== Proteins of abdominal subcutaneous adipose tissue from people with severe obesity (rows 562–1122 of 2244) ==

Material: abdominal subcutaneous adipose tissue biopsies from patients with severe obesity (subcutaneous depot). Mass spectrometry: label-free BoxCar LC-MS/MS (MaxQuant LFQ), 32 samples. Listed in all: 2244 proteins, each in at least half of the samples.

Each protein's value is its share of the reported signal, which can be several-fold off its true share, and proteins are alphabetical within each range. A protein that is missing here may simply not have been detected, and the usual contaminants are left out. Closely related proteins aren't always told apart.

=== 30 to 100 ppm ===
- ABHD5, 1-acylglycerol-3-phosphate O-acyltransferase ABHD5
- ABI3BP, Target of Nesh-SH3
- ACADM, Medium-chain specific acyl-CoA dehydrogenase, mitochondrial
- ACSL3, Fatty acid CoA ligase Acsl3
- ACSS2, Acetyl-coenzyme A synthetase, cytoplasmic
- ACTA2/ACTG2, Actin, aortic smooth muscle
- ACTR1A, Alpha-centractin
- ACTR1B, Beta-centractin
- ACTR2, Actin-related protein 2
- ADK, Adenosine kinase
- ADPGK, ADP-dependent glucokinase
- AFM, Afamin
- AGPAT2, 1-acyl-sn-glycerol-3-phosphate acyltransferase beta
- AGT, Angiotensinogen
- AHCYL1, S-adenosylhomocysteine hydrolase-like protein 1
- AIFM2, Ferroptosis suppressor protein 1
- AK2, Adenylate kinase 2, mitochondrial
- AK3, GTP:AMP phosphotransferase AK3, mitochondrial
- AK4, Adenylate kinase 4, mitochondrial
- AKR1B1, Aldo-keto reductase family 1 member B1
- AKR7A2, Aflatoxin B1 aldehyde reductase member 2
- ALDH1L1, Cytosolic 10-formyltetrahydrofolate dehydrogenase
- ALDH6A1, Methylmalonate-semialdehyde/malonate-semialdehyde dehydrogenase [acylating], mitochondrial
- ALDH7A1, Alpha-aminoadipic semialdehyde dehydrogenase
- AMBP, Protein AMBP
- ANPEP, Aminopeptidase N
- ANXA3, Annexin A3
- AP2A1, AP-2 complex subunit alpha-1
- APEH, Acylamino-acid-releasing enzyme
- APRT, Adenine phosphoribosyltransferase
- ARCN1, Coatomer subunit delta
- ARHGAP1, Rho GTPase-activating protein 1
- ARHGDIA, Rho GDP-dissociation inhibitor 1
- ARHGDIB, Rho GDP-dissociation inhibitor 2
- ARL8A, ADP-ribosylation factor-like protein 8A
- ARPC1B, Actin-related protein 2/3 complex subunit 1B
- ARPC4, Actin-related protein 2/3 complex subunit 4
- ARPC5, Actin-related protein 2/3 complex subunit 5
- ATIC, Bifunctional purine biosynthesis protein ATIC
- ATP1A1, Sodium/potassium-transporting ATPase subunit alpha-1
- ATP5F1D, ATP synthase F(1) complex subunit delta, mitochondrial
- ATP5MF, ATP synthase F(0) complex subunit f, mitochondrial
- ATP5MG, ATP synthase F(0) complex subunit g, mitochondrial
- ATP6V1A, V-type proton ATPase catalytic subunit A
- ATP6V1B2, V-type proton ATPase subunit B, brain isoform
- BAG3, BAG family molecular chaperone regulator 3
- BLVRA, Biliverdin reductase A
- BSG, Basigin
- BST2, Bone marrow stromal antigen 2
- C1QB, Complement C1q subcomponent subunit B
- C1QC, Complement C1q subcomponent subunit C
- C1S, Complement C1s subcomponent
- C5, Complement C5
- C9, Complement component C9
- CA4, Carbonic anhydrase 4
- CACNA2D1, Voltage-dependent calcium channel subunit alpha-2/delta-1
- CALD1, Caldesmon
- CALU, Calumenin
- CAMK2D, Calcium/calmodulin-dependent protein kinase type II subunit delta
- CAP2, Adenylyl cyclase-associated protein 2
- CAPG, Macrophage-capping protein
- CAPZA1, F-actin-capping protein subunit alpha-1
- CAST, Calpastatin
- CCT6A, T-complex protein 1 subunit zeta
- CD14, Monocyte differentiation antigen CD14
- CD151, CD151 antigen
- CD163, Scavenger receptor cysteine-rich type 1 protein M130
- CD44, CD44 antigen
- CD81, CD81 antigen
- CD9, CD9 antigen
- CD99, CD99 antigen
- CDH13, Cadherin-13
- CFD, Complement factor D
- CHCHD3, MICOS complex subunit MIC19
- CKAP4, Cytoskeleton-associated protein 4
- CKB, Creatine kinase B-type
- CLEC3B, Tetranectin
- CLIC4, Chloride intracellular channel protein 4
- CLTB, Clathrin light chain B
- CMBL, Carboxymethylenebutenolidase homolog
- CMPK1, UMP-CMP kinase
- CNDP2, Cytosolic non-specific dipeptidase
- CNP, 2',3'-cyclic-nucleotide 3'-phosphodiesterase
- COL12A1, Collagen alpha-1(XII) chain
- COPA, Coatomer subunit alpha
- COPB1, Coatomer subunit beta
- COPB2, Coatomer subunit beta'
- COPG1, Coatomer subunit gamma-1
- CORO1B, Coronin-1B
- CORO1C, Coronin-1C
- COTL1, Coactosin-like protein
- COX5A, Cytochrome c oxidase subunit 5A, mitochondrial
- COX5B, Cytochrome c oxidase subunit 5B, mitochondrial
- COX6C, Cytochrome c oxidase subunit 6C
- CRIP1, Cysteine-rich protein 1
- CRYZ, Quinone oxidoreductase
- CSE1L, Exportin-2
- CTNNA1, Catenin alpha-1
- CTSB, Cathepsin B
- CYB5B, Cytochrome b5 type B
- CYC1, Cytochrome c1, heme protein, mitochondrial
- DAG1, Dystroglycan 1
- DARS1, Aspartate--tRNA ligase, cytoplasmic
- DBI, Acyl-CoA-binding protein
- DCTN2, Dynactin subunit 2
- DDOST, Dolichyl-diphosphooligosaccharide--protein glycosyltransferase 48 kDa subunit
- DDX1, ATP-dependent RNA helicase DDX1
- DDX39B, Spliceosome RNA helicase DDX39B
- DDX3X, ATP-dependent RNA helicase DDX3X
- DDX42, ATP-dependent RNA helicase DDX42
- DHX9, ATP-dependent RNA helicase A
- DNM2, Dynamin-2
- DNPEP, Aspartyl aminopeptidase
- DOCK11, Dedicator of cytokinesis protein 11
- DPYSL3, Dihydropyrimidinase-related protein 3
- DSTN, Destrin
- DYNC1I2, Cytoplasmic dynein 1 intermediate chain 2
- DYNLL2, Dynein light chain 2, cytoplasmic
- EEF1B2, Elongation factor 1-beta
- EIF2S3/EIF2S3B, Eukaryotic translation initiation factor 2 subunit 3
- EIF3A, Eukaryotic translation initiation factor 3 subunit A
- EIF3B, Eukaryotic translation initiation factor 3 subunit B
- EIF3D, Eukaryotic translation initiation factor 3 subunit D
- EIF3I, Eukaryotic translation initiation factor 3 subunit I
- EIF4A1, Eukaryotic initiation factor 4A-I
- EPB41L3, Band 4.1-like protein 3
- EPRS1, Bifunctional glutamate/proline--tRNA ligase
- ERAP2, Endoplasmic reticulum aminopeptidase 2
- ERLIN2, Erlin-2
- ERP44, Endoplasmic reticulum resident protein 44
- ESYT2, Extended synaptotagmin-2
- ETFB, Electron transfer flavoprotein subunit beta
- ETFDH, Electron transfer flavoprotein-ubiquinone oxidoreductase, mitochondrial
- F11R, Junctional adhesion molecule A
- FAM120A, Constitutive coactivator of PPAR-gamma-like protein 1
- FBLN1, Fibulin-1
- FKBP1A, Peptidyl-prolyl cis-trans isomerase FKBP1A
- FLNC, Filamin-C
- FLOT1, Flotillin-1
- FLOT2, Flotillin-2
- FMOD, Fibromodulin
- FSCN1, Fascin
- GATD3, Glutamine amidotransferase-like class 1 domain-containing protein 3, mitochondrial
- GCLC, Glutamate--cysteine ligase catalytic subunit
- GFPT1, Glutamine--fructose-6-phosphate aminotransferase [isomerizing] 1
- GGT5, Glutathione hydrolase 5 proenzyme
- GLO1, Lactoylglutathione lyase
- GLOD4, Glyoxalase domain-containing protein 4
- GLRX, Glutaredoxin-1
- GLUL, Glutamine synthetase
- GLYAT, Glycine N-acyltransferase
- GNA11, Guanine nucleotide-binding protein subunit alpha-11
- GNAQ, Guanine nucleotide-binding protein G(q) subunit alpha
- GNB2, Guanine nucleotide-binding protein G(I)/G(S)/G(T) subunit beta-2
- GNG12, Guanine nucleotide-binding protein G(I)/G(S)/G(O) subunit gamma-12
- GPAM, Glycerol-3-phosphate acyltransferase 1, mitochondrial
- GPX3, Glutathione peroxidase 3
- GRHPR, Glyoxylate reductase/hydroxypyruvate reductase
- GSTK1, Glutathione S-transferase kappa 1
- GSTT1, Glutathione S-transferase theta-1
- H1-5, Histone H1.5
- H6PD, GDH/6PGL endoplasmic bifunctional protein
- HAGH, Hydroxyacylglutathione hydrolase, mitochondrial
- HDGFL2, Hepatoma-derived growth factor-related protein 2
- HEBP1, Heme-binding protein 1
- HEBP2, Heme-binding protein 2
- HERC1, Probable E3 ubiquitin-protein ligase HERC1
- HIBADH, 3-hydroxyisobutyrate dehydrogenase, mitochondrial
- HINT1, Adenosine 5'-monophosphoramidase HINT1
- HLA-C, HLA class I histocompatibility antigen, C alpha chain
- HLA-DRA, HLA class II histocompatibility antigen, DR alpha chain
- HLA-DRB1, HLA class II histocompatibility antigen, DRB1 beta chain
- HMGB1/HMGB1P1, High mobility group protein B1
- HNRNPD, Heterogeneous nuclear ribonucleoprotein D0
- HNRNPH1, Heterogeneous nuclear ribonucleoprotein H
- HNRNPL, Heterogeneous nuclear ribonucleoprotein L
- HNRNPM, Heterogeneous nuclear ribonucleoprotein M
- HP1BP3, Heterochromatin protein 1-binding protein 3
- HSD17B12, Very-long-chain 3-oxoacyl-CoA reductase
- HSDL2, Hydroxysteroid dehydrogenase-like protein 2
- HSPA12B, Heat shock 70 kDa protein 12B
- HSPA4, Heat shock 70 kDa protein 4
- HUWE1, E3 ubiquitin-protein ligase HUWE1
- IDH3A, Isocitrate dehydrogenase [NAD] subunit alpha, mitochondrial
- IGHV3-7/IGHV3-21/IGHV3-48/…, Immunoglobulin heavy variable 3-7
- IGKV4-1, Immunoglobulin kappa variable 4-1
- IGLV1-51, Immunoglobulin lambda variable 1-51
- ILF3, Interleukin enhancer-binding factor 3
- ILVBL, 2-hydroxyacyl-CoA lyase 2
- INF2, Inverted formin-2
- ITGA6, Integrin alpha-6
- ITGAV, Integrin alpha-V
- ITSN1, Intersectin-1
- JUP, Junction plakoglobin
- KIF5B, Kinesin-1 heavy chain
- KRT7, Keratin, type II cytoskeletal 7
- KTN1, Kinectin
- LAMP1, Lysosome-associated membrane glycoprotein 1
- LANCL1, Glutathione S-transferase LANCL1
- LASP1, LIM and SH3 domain protein 1
- LGALS3BP, Galectin-3-binding protein
- LIMA1, LIM domain and actin-binding protein 1
- LMAN1, Protein ERGIC-53
- LMNB1, Lamin-B1
- LNPEP, Leucyl-cystinyl aminopeptidase
- LONP1, Lon protease homolog, mitochondrial
- LPP, Lipoma-preferred partner
- LRG1, Leucine-rich alpha-2-glycoprotein
- LRPAP1, Alpha-2-macroglobulin receptor-associated protein
- LRPPRC, Leucine-rich PPR motif-containing protein, mitochondrial
- LTA4H, Leukotriene A-4 hydrolase
- MACROH2A1, Core histone macro-H2A.1
- MAP1B, Microtubule-associated protein 1B
- MAP2K1, Dual specificity mitogen-activated protein kinase kinase 1
- MAPK3, Mitogen-activated protein kinase 3
- MARCKS, Myristoylated alanine-rich C-kinase substrate
- MATR3, Matrin-3
- MPC2, Mitochondrial pyruvate carrier 2
- MTARC1, Mitochondrial amidoxime-reducing component 1
- MYH11, Myosin-11
- MYO1D, Unconventional myosin-Id
- NAPA, Alpha-soluble NSF attachment protein
- NAPRT, Nicotinate phosphoribosyltransferase
- NDRG2, Protein NDRG2
- NDUFA10, NADH dehydrogenase [ubiquinone] 1 alpha subcomplex subunit 10, mitochondrial
- NDUFA13, NADH dehydrogenase [ubiquinone] 1 alpha subcomplex subunit 13
- NDUFA4, Cytochrome c oxidase subunit NDUFA4
- NDUFA9, NADH dehydrogenase [ubiquinone] 1 alpha subcomplex subunit 9, mitochondrial
- NDUFS1, NADH-ubiquinone oxidoreductase 75 kDa subunit, mitochondrial
- NPEPPS, Puromycin-sensitive aminopeptidase
- NQO2, Ribosyldihydronicotinamide dehydrogenase [quinone]
- NUMA1, Nuclear mitotic apparatus protein 1
- NUTF2, Nuclear transport factor 2
- OLA1, Obg-like ATPase 1
- OPA1, Dynamin-like GTPase OPA1, mitochondrial
- PA2G4, Proliferation-associated protein 2G4
- PABPC1, Polyadenylate-binding protein 1
- PALM, Paralemmin-1
- PALM2AKAP2, PALM2-AKAP2 fusion protein
- PCMT1, Protein-L-isoaspartate(D-aspartate) O-methyltransferase
- PDIA4, Protein disulfide-isomerase A4
- PDLIM1, PDZ and LIM domain protein 1
- PEA15, Astrocytic phosphoprotein PEA-15
- PECAM1, Platelet endothelial cell adhesion molecule
- PEPD, Xaa-Pro dipeptidase
- PGLS, 6-phosphogluconolactonase
- PGM2, Phosphopentomutase
- PGM3, Phosphoacetylglucosamine mutase
- PML, Protein PML
- PNPT1, Polyribonucleotide nucleotidyltransferase 1, mitochondrial
- PON1, Serum paraoxonase/arylesterase 1
- POR, NADPH--cytochrome P450 reductase
- PPL, Periplakin
- PRKDC, DNA-dependent protein kinase catalytic subunit
- PRPS1, Ribose-phosphate pyrophosphokinase 1
- PSMA2, Proteasome subunit alpha type-2
- PSMA4, Proteasome subunit alpha type-4
- PSMA6, Proteasome subunit alpha type-6
- PSMB1, Proteasome subunit beta type-1
- PSMB2, Proteasome subunit beta type-2
- PSMB3, Proteasome subunit beta type-3
- PSMB5, Proteasome subunit beta type-5
- PSMB6, Proteasome subunit beta type-6
- PSMB7, Proteasome subunit beta type-7
- PSMC1, 26S proteasome regulatory subunit 4
- PSMC2, 26S proteasome regulatory subunit 7
- PSMC3, 26S proteasome regulatory subunit 6A
- PSMC4, 26S proteasome regulatory subunit 6B
- PSMC5, 26S proteasome regulatory subunit 8
- PSMC6, 26S proteasome regulatory subunit 10B
- PSMD1, 26S proteasome non-ATPase regulatory subunit 1
- PSMD11, 26S proteasome non-ATPase regulatory subunit 11
- PSMD13, 26S proteasome non-ATPase regulatory subunit 13
- PSMD5, 26S proteasome non-ATPase regulatory subunit 5
- PSMD6, 26S proteasome non-ATPase regulatory subunit 6
- PSMD7, 26S proteasome non-ATPase regulatory subunit 7
- PSME2, Proteasome activator complex subunit 2
- PTBP1, Polypyrimidine tract-binding protein 1
- PTPN11, Tyrosine-protein phosphatase non-receptor type 11
- PXDN, Peroxidasin homolog
- QARS1, Glutamine--tRNA ligase
- RAB10, Ras-related protein Rab-10
- RAB18, Ras-related protein Rab-18
- RAB1A, Ras-related protein Rab-1A
- RALGAPA2, Ral GTPase-activating protein subunit alpha-2
- RBP4, Retinol-binding protein 4
- REEP5, Receptor expression-enhancing protein 5
- RPL10, Large ribosomal subunit protein uL16
- RPL11, Large ribosomal subunit protein uL5
- RPL12, Large ribosomal subunit protein uL11
- RPL14, Large ribosomal subunit protein eL14
- RPL15, Large ribosomal subunit protein eL15
- RPL18, Large ribosomal subunit protein eL18
- RPL18A, Large ribosomal subunit protein eL20
- RPL22, Large ribosomal subunit protein eL22
- RPL23, Large ribosomal subunit protein uL14
- RPL26L1, Ribosomal protein uL24-like
- RPL27A, Large ribosomal subunit protein uL15
- RPL28, Large ribosomal subunit protein eL28
- RPL3, Large ribosomal subunit protein uL3
- RPL30, Large ribosomal subunit protein eL30
- RPL31, Large ribosomal subunit protein eL31
- RPL35, Large ribosomal subunit protein uL29
- RPL5, Large ribosomal subunit protein uL18
- RPL8, Large ribosomal subunit protein uL2
- RPL9, Large ribosomal subunit protein uL6
- RPLP1, Large ribosomal subunit protein P1
- RPS10, Small ribosomal subunit protein eS10
- RPS11, Small ribosomal subunit protein uS17
- RPS12, Small ribosomal subunit protein eS12
- RPS13, Small ribosomal subunit protein uS15
- RPS14, Small ribosomal subunit protein uS11
- RPS17, Small ribosomal subunit protein eS17
- RPS19, Small ribosomal subunit protein eS19
- RPS2, Small ribosomal subunit protein uS5
- RPS20, Small ribosomal subunit protein uS10
- RPS25, Small ribosomal subunit protein eS25
- RPS5, Small ribosomal subunit protein uS7
- RPS7, Small ribosomal subunit protein eS7
- RPS8, Small ribosomal subunit protein eS8
- RPS9, Small ribosomal subunit protein uS4
- RRAS2, Ras-related protein R-Ras2
- RRBP1, Ribosome-binding protein 1
- RTCB, RNA-splicing ligase RtcB homolog
- RTN1, Reticulon-1
- S100B, Protein S100-B
- SACM1L, Phosphatidylinositol-3-phosphatase SAC1
- SAMHD1, Deoxynucleoside triphosphate triphosphohydrolase SAMHD1
- SCARB2, Lysosome membrane protein 2
- SCRN2, Secernin-2
- SDHB, Succinate dehydrogenase [ubiquinone] iron-sulfur subunit, mitochondrial
- SEC31A, Protein transport protein Sec31A
- SERPINB6, Serpin B6
- SFPQ, Splicing factor, proline- and glutamine-rich
- SGCD, Delta-sarcoglycan
- SHMT1, Serine hydroxymethyltransferase, cytosolic
- SLC25A10, Mitochondrial dicarboxylate carrier
- SLC25A11, Mitochondrial 2-oxoglutarate/malate carrier protein
- SLC25A20, Mitochondrial carnitine/acylcarnitine carrier protein
- SLC25A24, Mitochondrial adenyl nucleotide antiporter SLC25A24
- SLC25A5, ADP/ATP translocase 2
- SLC2A1, Solute carrier family 2, facilitated glucose transporter member 1
- SNTB2, Beta-2-syntrophin
- SNX2, Sorting nexin-2
- SNX3, Sorting nexin-3
- SPARC, SPARC
- SQOR, Sulfide:quinone oxidoreductase, mitochondrial
- STAT1, Signal transducer and activator of transcription 1-alpha/beta
- STAT3, Signal transducer and activator of transcription 3
- STAT5A, Signal transducer and activator of transcription 5A
- STEAP4, Metalloreductase STEAP4
- STRAP, Serine-threonine kinase receptor-associated protein
- STX7, Syntaxin-7
- STXBP1, Syntaxin-binding protein 1
- SUCLA2, Succinate--CoA ligase [ADP-forming] subunit beta, mitochondrial
- SUCLG1, Succinate--CoA ligase [ADP/GDP-forming] subunit alpha, mitochondrial
- SUCLG2, Succinate--CoA ligase [GDP-forming] subunit beta, mitochondrial
- SUN2, SUN domain-containing protein 2
- SYNCRIP, Heterogeneous nuclear ribonucleoprotein Q
- TGM2, Protein-glutamine gamma-glutamyltransferase 2
- THBS1, Thrombospondin-1
- THY1, Thy-1 membrane glycoprotein
- TMED10, Transmembrane emp24 domain-containing protein 10
- TOMM70, Mitochondrial import receptor subunit TOM70
- TPD52L2, Tumor protein D54
- TRARG1, Trafficking regulator of GLUT4 1
- TRIM22, E3 ubiquitin-protein ligase TRIM22
- TSN, Translin
- TUBA1A/TUBA3D/TUBA3C/…, Tubulin alpha-1A chain
- UBE2L3, Ubiquitin-conjugating enzyme E2 L3
- UBE2V1, Ubiquitin-conjugating enzyme E2 variant 1
- UGGT1, UDP-glucose:glycoprotein glucosyltransferase 1
- UQCRB, Cytochrome b-c1 complex subunit 7
- UQCRFS1/UQCRFS1P1, Cytochrome b-c1 complex subunit Rieske, mitochondrial
- UQCRQ, Cytochrome b-c1 complex subunit 8
- USP14, Ubiquitin carboxyl-terminal hydrolase 14
- USP5, Ubiquitin carboxyl-terminal hydrolase 5
- VAPA, Vesicle-associated membrane protein-associated protein A
- VAPB, Vesicle-associated membrane protein-associated protein B/C
- VDAC3, Non-selective voltage-gated ion channel VDAC3
- VKORC1L1, Vitamin K epoxide reductase complex subunit 1-like protein 1
- VPS13C, Intermembrane lipid transfer protein VPS13C
- VPS18, Vacuolar protein sorting-associated protein 18 homolog
- VPS26A, Vacuolar protein sorting-associated protein 26A
- VPS29, Vacuolar protein sorting-associated protein 29
- VWA1, von Willebrand factor A domain-containing protein 1
- WFS1, Wolframin
- XRCC5, X-ray repair cross-complementing protein 5
- XRCC6, X-ray repair cross-complementing protein 6
- YBX1, Y-box-binding protein 1
- YWHAH, 14-3-3 protein eta
- ZYX, Zyxin

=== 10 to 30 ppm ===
- AAMDC, Mth938 domain-containing protein
- AARS1, Alanine--tRNA ligase, cytoplasmic
- ACAA1, 3-ketoacyl-CoA thiolase, peroxisomal
- ACLY, ATP-citrate synthase
- ACOX1, Peroxisomal acyl-coenzyme A oxidase 1
- ADD1, Alpha-adducin
- ADIRF, Adipogenesis regulatory factor
- AP2A2, AP-2 complex subunit alpha-2
- BASP1, Brain acid soluble protein 1
- BCAM, Basal cell adhesion molecule
- BIRC6, Dual E2 ubiquitin-conjugating enzyme/E3 ubiquitin-protein ligase BIRC6
- BLMH, Bleomycin hydrolase
- CBR3, Carbonyl reductase [NADPH] 3
- CD34, Hematopoietic progenitor cell antigen CD34
- CHMP4A, Charged multivesicular body protein 4a
- COLGALT1, Procollagen galactosyltransferase 1
- CORO1A, Coronin-1A
- CSNK2A1/CSNK2A3, Casein kinase II subunit alpha
- CSRP1, Cysteine and glycine-rich protein 1
- CTNNB1, Catenin beta-1
- CYB5R1, NADH-cytochrome b5 reductase 1
- CYBRD1, Plasma membrane ascorbate-dependent reductase CYBRD1
- CYFIP1, Cytoplasmic FMR1-interacting protein 1
- CYRIB, CYFIP-related Rac1 interactor B
- DBNL, Drebrin-like protein
- DDB1, DNA damage-binding protein 1
- DDX17, Probable ATP-dependent RNA helicase DDX17
- DHRS7, Dehydrogenase/reductase SDR family member 7
- DOP1B, Protein DOP1B
- DSP, Desmoplakin
- DST, Dystonin
- DYNC1LI2, Cytoplasmic dynein 1 light intermediate chain 2
- ECE1, Endothelin-converting enzyme 1
- ECI1, Enoyl-CoA delta isomerase 1, mitochondrial
- EEPD1, Endonuclease/exonuclease/phosphatase family domain-containing protein 1
- EFEMP1, EGF-containing fibulin-like extracellular matrix protein 1
- EHHADH, Peroxisomal bifunctional enzyme
- EIF2B1, Translation initiation factor eIF2B subunit alpha
- EIF2S1, Eukaryotic translation initiation factor 2 subunit 1
- EIF3F, Eukaryotic translation initiation factor 3 subunit F
- EIF4G1, Eukaryotic translation initiation factor 4 gamma 1
- ELOC, Elongin-C
- ERGIC1, Endoplasmic reticulum-Golgi intermediate compartment protein 1
- FBLN2, Fibulin-2
- FBLN5, Fibulin-5
- FHOD1, FH1/FH2 domain-containing protein 1
- FKBP2, Peptidyl-prolyl cis-trans isomerase FKBP2
- FKBP5, Peptidyl-prolyl cis-trans isomerase FKBP5
- GDI1, Rab GDP dissociation inhibitor alpha
- GFUS, GDP-L-fucose synthase
- GOT2, Aspartate aminotransferase, mitochondrial
- GSTM2, Glutathione S-transferase Mu 2
- GSTM4, Glutathione S-transferase Mu 4
- H1-10, Histone H1.10
- HINT2, Adenosine 5'-monophosphoramidase HINT2
- HK2, Hexokinase-2
- HNMT, Histamine N-methyltransferase
- HNRNPUL2, Heterogeneous nuclear ribonucleoprotein U-like protein 2
- HPRT1, Hypoxanthine-guanine phosphoribosyltransferase
- HYOU1, Hypoxia up-regulated protein 1
- IARS2, Isoleucine--tRNA ligase, mitochondrial
- IGHV3-74/IGHV3-66/IGHV3-30-3/…, Immunoglobulin heavy variable 3-74
- IGLV1-47/IGLV1-44, Immunoglobulin lambda variable 1-47
- ILF2, Interleukin enhancer-binding factor 2
- L2HGDH, L-2-hydroxyglutarate dehydrogenase, mitochondrial
- LAMA2, Laminin subunit alpha-2
- LAMP2, Lysosome-associated membrane glycoprotein 2
- LAMTOR1, Ragulator complex protein LAMTOR1
- LETM1, Mitochondrial proton/calcium exchanger protein
- LMCD1, LIM and cysteine-rich domains protein 1
- LNPK, Endoplasmic reticulum junction formation protein lunapark
- LSS, Lanosterol synthase
- MACF1, Microtubule-actin cross-linking factor 1, isoforms 1/2/3/4/5
- MAPRE1, Microtubule-associated protein RP/EB family member 1
- MEST, Mesoderm-specific transcript homolog protein
- MFAP2, Microfibrillar-associated protein 2
- MFN2, Mitofusin-2
- MLEC, Malectin
- MOGS, Mannosyl-oligosaccharide glucosidase
- MPST, 3-mercaptopyruvate sulfurtransferase
- MRC1, Macrophage mannose receptor 1
- MTR, Methionine synthase
- MYADM, Myeloid-associated differentiation marker
- MYL9, Myosin regulatory light polypeptide 9
- NAGK, N-acetyl-D-glucosamine kinase
- NARS1, Asparagine--tRNA ligase, cytoplasmic
- NDRG1, Protein NDRG1
- NDUFS3, NADH dehydrogenase [ubiquinone] iron-sulfur protein 3, mitochondrial
- NDUFV1, NADH dehydrogenase [ubiquinone] flavoprotein 1, mitochondrial
- NES, Nestin
- NIPSNAP3A, Protein NipSnap homolog 3A
- NIT2, Omega-amidase NIT2
- NONO, Non-POU domain-containing octamer-binding protein
- NRP1, Neuropilin-1
- NSF, Vesicle-fusing ATPase
- NUCB1, Nucleobindin-1
- OTUB1, Ubiquitin thioesterase OTUB1
- PAFAH1B1, Platelet-activating factor acetylhydrolase IB subunit beta
- PAFAH1B2, Platelet-activating factor acetylhydrolase IB subunit alpha2
- PALMD, Palmdelphin
- PARP14, Protein mono-ADP-ribosyltransferase PARP14
- PCBP2, Poly(rC)-binding protein 2
- PDCD6, Programmed cell death protein 6
- PECR, Peroxisomal trans-2-enoyl-CoA reductase
- PGAM5, Serine/threonine-protein phosphatase PGAM5, mitochondrial
- PHLDB1, Pleckstrin homology-like domain family B member 1
- PICALM, Phosphatidylinositol-binding clathrin assembly protein
- PIK3R4, Phosphoinositide 3-kinase regulatory subunit 4
- PIR, Pirin
- PITPNB, Phosphatidylinositol transfer protein beta isoform
- PLCD1, 1-phosphatidylinositol 4,5-bisphosphate phosphodiesterase delta-1
- PLIN3, Perilipin-3
- PPM1B, Protein phosphatase 1B
- PPP2CA, Serine/threonine-protein phosphatase 2A catalytic subunit alpha isoform
- PRTN3, Myeloblastin
- PSMB4, Proteasome subunit beta type-4
- PSMD3, 26S proteasome non-ATPase regulatory subunit 3
- PSMD8, 26S proteasome non-ATPase regulatory subunit 8
- PTGR1, Prostaglandin reductase 1
- RAB21, Ras-related protein Rab-21
- RAB5B, Ras-related protein Rab-5B
- RAB8B, Ras-related protein Rab-8B
- RAP1A, Ras-related protein Rap-1A
- RBMX, RNA-binding motif protein, X chromosome
- RCN2, Reticulocalbin-2
- RFTN1, Raftlin
- RHOG, Rho-related GTP-binding protein RhoG
- RPL17, Large ribosomal subunit protein uL22
- RPL21, Large ribosomal subunit protein eL21
- RPL23A, Large ribosomal subunit protein uL23
- RPL36, Large ribosomal subunit protein eL36
- RPS6, Small ribosomal subunit protein eS6
- RTRAF, RNA transcription, translation and transport factor protein
- RUVBL1, RuvB-like 1
- S100A16, Protein S100-A16
- SAE1, SUMO-activating enzyme subunit 1
- SBDS, Ribosome maturation protein SBDS
- SCCPDH, Saccharopine dehydrogenase-like oxidoreductase
- SCFD1, Sec1 family domain-containing protein 1
- SERBP1, SERPINE1 mRNA-binding protein 1
- SERPINF2, Alpha-2-antiplasmin
- SGCE, Epsilon-sarcoglycan
- SH3BGRL, Adapter SH3BGRL
- SLC25A4, ADP/ATP translocase 1
- SLC39A7, Zinc transporter SLC39A7
- SLK, STE20-like serine/threonine-protein kinase
- SMPD4, Sphingomyelin phosphodiesterase 4
- SNRPB/SNRPN, Small nuclear ribonucleoprotein-associated proteins B and B'
- SNRPD3, Small nuclear ribonucleoprotein Sm D3
- SNX1, Sorting nexin-1
- SRPRA, Signal recognition particle receptor subunit alpha
- SSB, Lupus La protein
- SSBP1, Single-stranded DNA-binding protein, mitochondrial
- STBD1, Starch-binding domain-containing protein 1
- TBCA, Tubulin-specific chaperone A
- TMED9, Transmembrane emp24 domain-containing protein 9
- TMEM205, Transmembrane protein 205
- TNKS1BP1, 182 kDa tankyrase-1-binding protein
- TNPO1, Transportin-1
- TPT1, Translationally-controlled tumor protein
- TRIM28, Transcription intermediary factor 1-beta
- TUBB8/TUBB8B, Tubulin beta-8 chain
- TXNRD1, Thioredoxin reductase 1, cytoplasmic
- UNC13B, Protein unc-13 homolog B
- USO1, General vesicular transport factor p115
- USP9X, Ubiquitin carboxyl-terminal hydrolase 9X
- VARS1, Valine--tRNA ligase
- VASP, Vasodilator-stimulated phosphoprotein
- XPO1, Exportin-1